Xenopus tropicalis skp1 (S-phase kinase-associated protein 1)

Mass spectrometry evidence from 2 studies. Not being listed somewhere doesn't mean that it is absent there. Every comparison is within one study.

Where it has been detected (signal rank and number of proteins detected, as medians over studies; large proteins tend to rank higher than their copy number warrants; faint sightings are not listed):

- embryo: rank 770 of 1900 (1 study)
- toe tip with claw: rank 950 of 2100 (1 study)
- toe tip: rank 1000 of 2300 (1 study)
- back skin: rank 1300 of 2100 (1 study)

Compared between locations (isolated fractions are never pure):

- clawed inner toe tips vs back skin, in Xenopus tropicalis: 2.5× higher (n=3)